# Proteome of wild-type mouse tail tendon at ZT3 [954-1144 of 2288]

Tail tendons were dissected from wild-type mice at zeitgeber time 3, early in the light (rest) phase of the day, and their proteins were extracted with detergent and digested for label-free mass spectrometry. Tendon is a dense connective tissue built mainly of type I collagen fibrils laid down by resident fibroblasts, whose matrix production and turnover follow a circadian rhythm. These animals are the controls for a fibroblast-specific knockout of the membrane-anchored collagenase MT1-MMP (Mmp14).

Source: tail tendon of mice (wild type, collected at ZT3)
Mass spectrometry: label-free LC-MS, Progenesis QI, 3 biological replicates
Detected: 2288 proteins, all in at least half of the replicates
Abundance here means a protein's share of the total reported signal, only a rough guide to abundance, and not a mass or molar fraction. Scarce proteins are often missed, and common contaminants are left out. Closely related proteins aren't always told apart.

| gene | protein id | name | amount (ppm) |
| --- | --- | --- | --- |
| Fscn1 | Q61553 | Fascin | 32 |
| Rps7 | Q4FZE6 | 40S ribosomal protein S7 | 32 |
| Thbs2 | Q03350 | Thrombospondin-2 | 32 |
| Eif3h | Q3TIK5 | Eukaryotic translation initiation factor 3 subunit H | 32 |
| Cenpv | Q9CXS4 | Centromere protein V | 32 |
| Cfl2 | P45591 | Cofilin-2 | 32 |
| Myom2 | Q3UQS9 | Myomesin-2 | 32 |
| Fam129a | NIBAN_MOUSE | Protein Niban | 32 |
| Atp2c1 | Q8BMS7 | Calcium-transporting ATPase | 32 |
| AW554918 | E9QAK8 | Protein AW554918 | 32 |
| Cdc42 | P60766 | Cell division control protein 42 homolog | 31 |
| Rps19 | S4R223 | 40S ribosomal protein S19 | 31 |
| Rpl18a | Q3THJ0 | 60S ribosomal protein L18a | 31 |
| Rhot1 | Q8BG51 | Mitochondrial Rho GTPase 1 | 31 |
| Ncln | Q8VCM8 | BOS complex subunit NCLN | 31 |
| Eif4g2 | A0JNY7 | Eukaryotic translation initiation factor 4, gamma 2 | 31 |
| Dnpep | Q3TVK3 | Aspartyl aminopeptidase | 31 |
| Q9Z1Z7 | Q9Z1Z7 | Fibronectin | 31 |
| Rap1gds1 | E9Q912 | Rap1 GTPase-GDP dissociation stimulator 1 | 31 |
| Ruvbl1 | P60122 | RuvB-like 1 | 31 |
| Tmed10 | Q9D1D4 | Transmembrane emp24 domain-containing protein 10 | 31 |
| Lrrfip2 | A0A0G2JEP4 | Leucine-rich repeat flightless-interacting protein 2 | 31 |
| Fis1 | Q9CQ92 | Mitochondrial fission 1 protein | 31 |
| Uqcrfs1 | Q9CR68 | Cytochrome b-c1 complex subunit Rieske, mitochondrial | 30 |
| Acadl | A0A0R4J083 | Long-chain-specific acyl-CoA dehydrogenase, mitochondrial | 30 |
| Srsf6 | Q3TWW8 | Serine/arginine-rich splicing factor 6 | 30 |
| Stam | P70297 | Signal transducing adapter molecule 1 | 30 |
| Epha3 | P29319 | Ephrin type-A receptor 3 | 30 |
| Rab2a | Q0PD65 | RAB2, member RAS oncogene family | 30 |
| Ube2i | P63280 | SUMO-conjugating enzyme UBC9 | 30 |
| Calr | P14211 | Calreticulin | 30 |
| Crip1 | A0A0G2JEK2 | Cysteine-rich protein 1 | 30 |
| Uqcrb | Q9D855 | Cytochrome b-c1 complex subunit 7 | 30 |
| Epb41l3 | Q9WV92 | Band 4.1-like protein 3 | 30 |
| Mthfd1 | Q922D8 | C-1-tetrahydrofolate synthase, cytoplasmic | 30 |
| Mrc1 | Q61830 | Macrophage mannose receptor 1 | 30 |
| Rps20 | Q5BLK2 | 40S ribosomal protein S20 | 30 |
| Dlst | Q9D2G2 | Dihydrolipoyllysine-residue succinyltransferase component of 2-oxoglutarate dehydrogenase complex, mitochondrial | 30 |
| Rplp2 | P99027 | Large ribosomal subunit protein P2 | 30 |
| Ccdc158 | B2RQL1 | 4932413O14Rik protein | 30 |
| Pcbp2 | Q61990 | Poly(rC)-binding protein 2 | 30 |
| Chpf2 | Q3UU43 | MCG16489, isoform CRA_a | 29 |
| Adipoq | Q8BRW2 | Putative uncharacterized protein | 29 |
| Myl6b | Q8CI43 | Myosin light chain 6B | 29 |
| Snx6 | Q6P8X1 | Sorting nexin-6 | 29 |
| Golgb1 | B2RWW2 | Golgb1 protein | 29 |
| Pgam2 | O70250 | Phosphoglycerate mutase 2 | 29 |
| C4a | A0AAQ4VMX2 | Complement C4-A | 29 |
| Magp1 | A0A0D4BT04 | Microfibril-associated glycoprotein 1A | 29 |
| Parva | Q9EPC1 | Alpha-parvin | 29 |
| Myo1a | O88329 | Unconventional myosin-Ia | 29 |
| Rpl9 | Q5EBQ6 | 60S ribosomal protein L9 | 29 |
| Col5a3 | Q9JLI2 | Collagen type V alpha 3 chain | 29 |
| Sntb2 | Q61235 | Beta-2-syntrophin | 29 |
| Cd47 | Q3U967 | Putative uncharacterized protein | 29 |
| Gpd2 | Q64521 | Glycerol-3-phosphate dehydrogenase, mitochondrial | 29 |
| Apool | Q9CZB4 | MICOS complex subunit | 29 |
| Map1s | Q8C052 | Microtubule-associated protein 1S | 29 |
| Rab11b | A0A068BFR3 | RAS oncogene family protein | 28 |
| Prkcsh | O08795 | Glucosidase 2 subunit beta | 28 |
| Atp6v1f | A0A0N4SVE1 | V-type proton ATPase subunit F | 28 |
| Mif | P34884 | Macrophage migration inhibitory factor | 28 |
| Copb1 | Q9JIF7 | Coatomer subunit beta | 28 |
| Pax6 | A2A409 | Paired box protein Pax-6 | 28 |
| Golga3 | P55937 | Golgin subfamily A member 3 | 28 |
| Arpc2 | Q3UA52 | Putative uncharacterized protein | 28 |
| Aldh1a7 | O35945 | Aldehyde dehydrogenase, cytosolic 1 | 28 |
| Hadhb | Q99JY0 | Trifunctional enzyme subunit beta, mitochondrial | 28 |
| Rab13 | Q9DD03 | Ras-related protein Rab-13 | 28 |
| Atic | Q9CWJ9 | Bifunctional purine biosynthesis protein ATIC | 28 |
| Itga5 | P11688 | Integrin alpha-5 | 28 |
| Hnrnpab | Q99020 | Heterogeneous nuclear ribonucleoprotein A/B | 27 |
| Acadm | P45952 | Medium-chain specific acyl-CoA dehydrogenase, mitochondrial | 27 |
| Syncrip | A0A0R4J259 | Heterogeneous nuclear ribonucleoprotein Q | 27 |
| Smarca4 | A0A0R4J170 | Transcription activator BRG1 | 27 |
| Ptbp2 | Q91Z31 | Polypyrimidine tract-binding protein 2 | 27 |
| Apod | P51910 | Apolipoprotein D | 27 |
| Aco1 | ACOC_MOUSE | Cytoplasmic aconitate hydratase | 27 |
| Cul1 | Q9WTX6 | Cullin-1 | 27 |
| Rab15 | Q8K386 | Ras-related protein Rab-15 | 27 |
| Eif5a | P63242 | Eukaryotic translation initiation factor 5A-1 | 27 |
| C4b | B2RWX2 | Complement component 4B (Childo blood group) | 27 |
| Anpep | P97449 | Aminopeptidase N | 27 |
| Coro7 | Q9D2V7 | Coronin-7 | 27 |
| Eif3i | Q9QZD9 | Eukaryotic translation initiation factor 3 subunit I | 27 |
| Hspa12a | Q8K0U4 | Heat shock 70 kDa protein 12A | 27 |
| Rab35 | Q6PHN9 | Ras-related protein Rab-35 | 27 |
| Olfml3 | A0A0R4J086 | Olfactomedin-like protein 3 | 27 |
| Ppp2r1a | Q76MZ3 | Serine/threonine-protein phosphatase 2A 65 kDa regulatory subunit A alpha isoform | 27 |
| Capza1 | Q3UAS2 | Putative uncharacterized protein | 27 |
| Eif4g3 | A0A0N4SVL0 | Eukaryotic translation initiation factor 4 gamma 3 | 26 |
| Aifm1 | Q9Z0X1 | Apoptosis-inducing factor 1, mitochondrial | 26 |
| Spta1 | P08032 | Spectrin alpha chain, erythrocytic 1 | 26 |
| Slc25a13 | CMC2_MOUSE | Calcium-binding mitochondrial carrier protein Aralar2 | 26 |
| Arf1 | P84078 | ADP-ribosylation factor 1 | 26 |
| Ddx1 | Q91VR5 | ATP-dependent RNA helicase DDX1 | 26 |
| Rab10 | P61027 | Ras-related protein Rab-10 | 26 |
| Ap2m1 | P84091 | AP-2 complex subunit mu | 26 |
| Sec13 | Q9D1M0 | Protein SEC13 homolog | 26 |
| Gnai3 | Q9DC51 | Guanine nucleotide-binding protein G(i) subunit alpha-3 | 26 |
| Hk1 | P17710 | Hexokinase-1 | 26 |
| Ssb | P32067 | Lupus La protein homolog | 26 |
| Itih4 | A6X935 | Inter alpha-trypsin inhibitor, heavy chain 4 | 26 |
| Add1 | Q9QYC0 | Alpha-adducin | 26 |
| Rdh14 | Q9ERI6 | Retinol dehydrogenase 14 | 25 |
| Cndp2 | Q9D1A2 | Cytosolic non-specific dipeptidase | 25 |
| Q9Z1Z8 | Q9Z1Z8 | Fibronectin | 25 |
| Col11a1 | Q61245 | Collagen alpha-1(XI) chain | 25 |
| Spats2l | Q91WJ7 | SPATS2-like protein | 25 |
| Ppfia3 | F6UYF1 | Liprin-alpha-3 | 25 |
| Kng2 | Q6S9I0 | Kng2 protein | 25 |
| Gna12 | P27600 | Guanine nucleotide-binding protein subunit alpha-12 | 25 |
| Cd44 | P15379 | CD44 antigen | 25 |
| Ikbip | E9QMH7 | Inhibitor of nuclear factor kappa-B kinase-interacting protein | 25 |
| Stt3a | Q3TG02 | Putative uncharacterized protein | 25 |
| Asph | Q8BSY0 | Aspartyl/asparaginyl beta-hydroxylase | 25 |
| Ldhc | P00342 | L-lactate dehydrogenase C chain | 25 |
| Eif2s2 | Q99L45 | Eukaryotic translation initiation factor 2 subunit 2 | 25 |
| P03987 | P03987 | Ig gamma-3 chain C region | 25 |
| Nans | Q99J77 | N-acetylneuraminate-9-phosphate synthase | 25 |
| Apoa2 | Q6LD55 | Apolipoprotein A-II | 25 |
| Lrp1b | Q9JI18 | Low-density lipoprotein receptor-related protein 1B | 25 |
| Copg1 | Q9QZE5 | Coatomer subunit gamma-1 | 25 |
| F2 | P19221 | Prothrombin | 24 |
| Rps5 | P97461 | Small ribosomal subunit protein uS7 | 24 |
| Rpl13a | Q5M9M0 | 60S ribosomal protein L13a | 24 |
| Rpl35a | Q6ZWX1 | 60S ribosomal protein L35a | 24 |
| Tpp2 | Q64514 | Tripeptidyl-peptidase 2 | 24 |
| Sf3b2 | Q3UJB0 | Splicing factor 3B subunit 2 | 24 |
| Strbp | Q91WM1 | Spermatid perinuclear RNA-binding protein | 24 |
| Adh7 | Q64437 | All-trans-retinol dehydrogenase [NAD(+)] ADH7 | 24 |
| Sbspon | Q3UPR9 | Somatomedin-B and thrombospondin type-1 domain-containing protein | 24 |
| Glod4 | Q9CPV4 | Glyoxalase domain-containing protein 4 | 24 |
| Lmcd1 | Q8VEE1 | LIM and cysteine-rich domains protein 1 | 24 |
| Cpa3 | P15089 | Mast cell carboxypeptidase A | 24 |
| Clic4 | Q9QYB1 | Chloride intracellular channel protein 4 | 24 |
| BC021614 | F6RWR5 | Protein BC021614 | 24 |
| H2afy3 | Q9D3V6 | Core histone macro-H2A | 24 |
| Rpl23 | P62830 | Large ribosomal subunit protein uL14 | 24 |
| Dab2 | F6TQN9 | Disabled homolog 2 | 24 |
| Itsn1 | Q9Z0R4 | Intersectin-1 | 24 |
| Angptl1 | Q640P2 | Angiopoietin-related protein 1 | 24 |
| Cpne3 | Q8BT60 | Copine-3 | 24 |
| Q810X5 | Q810X5 | Aldehyde reductase | 23 |
| Arpc5 | Q3TKM9 | Actin-related protein 2/3 complex subunit 5 | 23 |
| Arhgdia | Q99PT1 | Rho GDP-dissociation inhibitor 1 | 23 |
| Sh3gl1 | Q3TRJ7 | Endophilin-A2 | 23 |
| Hars | SYHC_MOUSE | Histidine--tRNA ligase, cytoplasmic | 23 |
| Inhca | Q9DBD0 | Inhibitor of carbonic anhydrase | 23 |
| Eci1 | P42125 | Enoyl-CoA delta isomerase 1, mitochondrial | 23 |
| Eif3b | Q8JZQ9 | Eukaryotic translation initiation factor 3 subunit B | 23 |
| Atp5mg | Q9CPQ8 | ATP synthase F(0) complex subunit g, mitochondrial | 23 |
| Ano6 | Q6P9J9 | Anoctamin-6 | 23 |
| Ap2a2 | Q69ZW4 | MKIAA0899 protein | 23 |
| Ppic | P30412 | Peptidyl-prolyl cis-trans isomerase C | 23 |
| Hnrnph1 | O35737 | Heterogeneous nuclear ribonucleoprotein H | 23 |
| Cltb | Q3TJ95 | Putative uncharacterized protein | 23 |
| Rps17 | Q5M9L7 | 40S ribosomal protein S17 | 23 |
| Gm17190 | V9GX38 | Protein Gm17190 | 23 |
| Mmp13 | Q3U9V5 | Collagenase 3 | 23 |
| BC094435 | Q0VGN5 | BC094435 protein | 23 |
| Myl3 | P09542 | Myosin light chain 3 | 23 |
| Vps35 | Q3TJ43 | Putative uncharacterized protein | 23 |
| Stom | P54116 | Stomatin | 23 |
| Tpm2 | P58774 | Tropomyosin beta chain | 23 |
| Upf1 | Q9EPU0 | Regulator of nonsense transcripts 1 | 23 |
| Anxa11 | P97384 | Annexin A11 | 23 |
| Etfdh | Q921G7 | Electron transfer flavoprotein-ubiquinone oxidoreductase, mitochondrial | 23 |
| Lta4h | P24527 | Leukotriene A-4 hydrolase | 23 |
| Gmps | Q3THK7 | GMP synthase [glutamine-hydrolyzing] | 23 |
| Tars1 | Q9D0R2 | Threonine--tRNA ligase 1, cytoplasmic | 22 |
| Lgals7 | Q99ML7 | Galectin | 22 |
| Ndufs4 | Q923F9 | NADH dehydrogenase (Ubiquinone) Fe-S protein 4 | 22 |
| Dctn3 | Q9Z0Y1 | Dynactin subunit 3 | 22 |
| Ltbp1 | Q8CG19 | Latent-transforming growth factor beta-binding protein 1 | 22 |
| Atp6v1b2 | P62814 | V-type proton ATPase subunit B, brain isoform | 22 |
| Vdac3 | Q60931 | Non-selective voltage-gated ion channel VDAC3 | 22 |
| Ccdc88c | Q6VGS5 | Protein Daple | 22 |
| Sri | Q6P069 | Sorcin | 22 |
| Eftud2 | O08810 | 116 kDa U5 small nuclear ribonucleoprotein component | 22 |
| Ufm1 | P61961 | Ubiquitin-fold modifier 1 | 22 |
| Actr1a | P61164 | Alpha-centractin | 22 |
| Hip1 | Q8VD75 | Huntingtin-interacting protein 1 | 22 |
| Atp5mf | P56135 | ATP synthase F(0) complex subunit f, mitochondrial | 22 |
| Lrrc8a | Q80WG5 | Volume-regulated anion channel subunit LRRC8A | 22 |
| Matr3 | Q8K310 | Matrin-3 | 22 |
| Twf1 | Q91YR1 | Twinfilin-1 | 22 |
| Eef1b | O70251 | Elongation factor 1-beta | 22 |
| Srsf1 | Q6PDM2 | Serine/arginine-rich splicing factor 1 | 22 |
| Plcd1 | G5DDB7 | Phosphoinositide phospholipase C | 22 |
| Smc1a | Q9CU62 | Structural maintenance of chromosomes protein 1A | 22 |